== Mus musculus Adh7 (All-trans-retinol dehydrogenase [NAD(+)] ADH7) ==

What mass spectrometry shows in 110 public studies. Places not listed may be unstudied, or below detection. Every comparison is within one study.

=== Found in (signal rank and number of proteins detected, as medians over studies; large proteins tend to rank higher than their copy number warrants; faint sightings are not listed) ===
cornea | no. 43 of 1000 (2 studies, 38 to 48)
cornea (Mus musculus with Homo sapiens) | no. 48 of 830 (1 study)
tear fluid | no. 61 of 1300 (2 studies, 48 to 74)
saliva | no. 96 of 2700 (1 study)
trachea | no. 91 of 1300 (1 study)
podocytes | no. 250 of 7400 (1 study)
paw skin | no. 320 of 6900 (2 studies, 280 to 370)
aorta | no. 320 of 4600 (2 studies, 200 to 450)
γδT17 cells | no. 570 of 6100 (1 study)
bronchoalveolar lavage fluid | no. 190 of 690 (4 studies, 69 to 310)
ear dermis | no. 340 of 2000 (1 study)
back skin dermis | no. 330 of 1900 (1 study)
skin | no. 430 of 2600 (3 studies, 330 to 2100)
NCU10K cells | no. 660 of 3600 (1 study)
alveolar type 2 cells | no. 850 of 3700 (1 study)
skin fibroblasts | no. 1100 of 5400 (1 study)
gastric epithelial cells | no. 1000 of 4400 (1 study)
B16-F10 cells | no. 1400 of 7400 (1 study)
granulosa cells | no. 1100 of 3200 (1 study)
3T3-L1 adipocytes | no. 1100 of 3000 (1 study)
C2C12 cells | no. 1600 of 6100 (2 studies, 260 to 2900)
LM3 cells | no. 1600 of 5800 (1 study)
forepaw | no. 1300 of 3500 (1 study)
pancreatic cancer organoids | no. 1700 of 5100 (1 study)
iKras PDAC cells | no. 1800 of 5100 (1 study)
stomach | no. 2200 of 7700 (3 studies, 350 to 2800)
subcutaneous adipose tissue | no. 2000 of 6200 (2 studies, 920 to 3100)
subcutaneous white adipose tissue | no. 2100 of 6900 (2 studies, 2000 to 2300)
NIH-3T3 cells | no. 1700 of 4600 (6 studies, 1500 to 2600)
lung | no. 2000 of 6000 (14 studies, middle half 1600 to 2800)
Pfa1 embryonic fibroblasts | no. 1400 of 2800 (1 study)
tendon | no. 1400 of 3000 (2 studies, 1100 to 1800)
embryonic fibroblasts | no. 2200 of 6600 (10 studies, middle half 1200 to 2600)
CT26 cells | no. 1300 of 2100 (1 study)
B16 cells | no. 2100 of 5600 (1 study)
fibroblasts | no. 2600 of 7900 (1 study)
Y1 cells | no. 1700 of 3400 (1 study)
cancer-associated fibroblasts | no. 2200 of 5500 (1 study)
Pfa1 cells | no. 1900 of 4100 (1 study)
mIMCD-3 cells | no. 2200 of 5100 (2 studies, 2000 to 2400)
circle of Willis | no. 2000 of 4000 (1 study)
tenocytes | no. 2500 of 6200 (1 study)
sciatic nerve | no. 2400 of 5500 (2 studies, 1100 to 3700)
mammary tumor cells | no. 1700 of 2700 (1 study)
epididymal white adipose tissue | no. 2200 of 4400 (1 study)
AML12 cells | no. 2100 of 3700 (1 study)
CD8+ T cells | no. 3600 of 7700 (1 study)
ovary | no. 3200 of 5900 (1 study)
hepatoma cells | no. 3900 of 8600 (1 study)
calvarial osteoblasts | no. 3000 of 4800 (1 study)
thoracic aorta | no. 3900 of 7900 (1 study)
small cell lung cancer cells | no. 3500 of 5700 (1 study)
LLC cells | no. 3600 of 5500 (1 study)
ML-1 cells | no. 4100 of 7000 (1 study)
pancreatic cancer cells | no. 4400 of 7100 (1 study)
brown adipose tissue | no. 4600 of 7000 (2 studies, 3900 to 5400)
retina | no. 5100 of 7700 (1 study)

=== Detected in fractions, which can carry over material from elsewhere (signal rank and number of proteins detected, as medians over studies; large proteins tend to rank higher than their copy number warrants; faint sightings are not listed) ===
urinary bladder, integral membranes | no. 500 of 1800 (1 study)
bone marrow, membranes | no. 1600 of 8500 (1 study)
lung, nuclear extract | no. 1800 of 7400 (1 study)

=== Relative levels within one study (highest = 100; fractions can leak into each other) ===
paw skin 100, sciatic nerve 4

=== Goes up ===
secreted proteins in concentrated culture supernatant of mouse 9091 pancreatic cancer cells | trametinib plus nintedanib (3 days) vs untreated | quantified only in 9091 day 3 (n=3)
secreted proteins in concentrated culture supernatant of mouse 9091 pancreatic cancer cells | trametinib plus nintedanib (7 days) vs untreated | quantified only in 9091 day 7 (n=3)
cultured Kras-driven mouse cancer cells (PMXS vector control line) | 24 h starvation vs untreated | 1.6-fold (n=3)
mouse embryonic fibroblasts and early iPSC colonies during reprogramming with Yamanaka factors | day 3 vs day 0 of reprogramming, wild-type | 2.2-fold (n=3)
mouse EPP2 pancreatic cancer cells with doxycycline-induced Cas9 | Ctu1 knockout vs control, both DMSO | 3.7-fold (n=5)
mouse EPP2 pancreatic cancer cells with doxycycline-induced Cas9 | Elp3 knockout vs control, both DMSO | 4.6-fold (n=5)
mouse EPP2 pancreatic cancer cells with doxycycline-induced Cas9 | Ctu1 knockout vs control, both with 50 nM rapamycin | 4.3-fold (n=5)
mouse EPP2 pancreatic cancer cells with doxycycline-induced Cas9 | Elp3 knockout vs control, both with 50 nM rapamycin | 4.3-fold (n=5)
J774.2 mouse macrophage cells | Mycobacterium tuberculosis infection (MOI 5, 24 h) vs uninfected | 2.9-fold (n=3)
kidney of mice with hepatocyte-specific Uox deletion and control mice | liver-specific Uox knockout vs control | quantified only in Uox cko (n=6)
allograft tumors of mouse melanoma cells grown in C57BL/6 mice | Ndufs4 knockout vs non-targeting control | 1.8-fold (n=4)
mouse MH22a hepatoma cells | tirapazamine-resistant subline (kept in 5 µM tirapazamine) vs parental line | 4.8-fold (n=3)
mouse NIH-3T3 fibroblasts | valinomycin with oleic acid vs valinomycin alone | quantified only in Valinomycin + oleic acid (n=3)
testes of adult mice | Mov10l1 conditional knockout vs littermate control | 1.7-fold (n=5)

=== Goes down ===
whole aorta of Srf-floxed mice treated with tamoxifen | angiotensin II infusion vs no angiotensin II, in control mice | 1.9-fold (n=6)
bronchoalveolar lavage fluid of mice after intratracheal instillation | carbon black (162 µg, day 1) vs vehicle control | 4.5-fold (n=3)
bronchoalveolar lavage fluid of mice | LPS (48 h) vs unchallenged, wild type mice | 6.7-fold
bronchoalveolar lavage fluid of mice | LPS (48 h) vs unchallenged, mannose receptor knockout mice | 7.1-fold
conditioned serum-free medium of differentiated C2C12 myotubes | insulin (10 nM, 6 h) vs untreated | 2.5-fold (n=5)
cultured mouse cells with wild-type ZNG1 | Beng50 vs untreated, wild-type cells | 2.7-fold (n=4)
mouse embryonic fibroblasts and early iPSC colonies during reprogramming with Yamanaka factors | CYLD-deficient vs wild-type, day 3 of reprogramming | 4.5-fold (n=3)
mouse embryonic fibroblasts and early iPSC colonies during reprogramming with Yamanaka factors | CYLD-deficient vs wild-type, day 4 of reprogramming | 9.4-fold (n=3)
mouse EPP2 pancreatic cancer cells with doxycycline-induced Cas9 | 50 nM rapamycin (40 h) vs DMSO in control cells | 1.6-fold (n=5)
mouse EPP2 pancreatic cancer cells with doxycycline-induced Cas9 | 50 nM rapamycin (40 h) vs DMSO in Elp3 knockout cells | 1.6-fold (n=5)
mouse MBEC4 brain microvascular endothelial cells | GCN2iB vs DMSO, in normal arginine medium | 1.9-fold (n=3)
mouse MBEC4 brain microvascular endothelial cells | GCN2iB vs DMSO, in low arginine medium | 1.7-fold (n=3)
mouse NIH-3T3 fibroblasts | valinomycin vs vehicle | quantified only in DMSO control (n=3)
subcutaneous white adipose tissue of adult male C57BL/6 mice | high-fat diet vs control diet | 3.3-fold (n=6)

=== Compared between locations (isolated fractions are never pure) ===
Mus musculus nuclear extract | lung vs liver, ZT7 | quantified only in Lung ZT7 (n=3)
Mus musculus nuclear extract | lung vs liver, ZT10 | quantified only in Lung ZT10 (n=3)
soleus muscle of mice, dissected into parts | tendon vs central muscle | quantified only in tendon (n=4)
soleus muscle of mice, dissected into parts | tendon vs muscle-tendon junction | quantified only in tendon (n=4)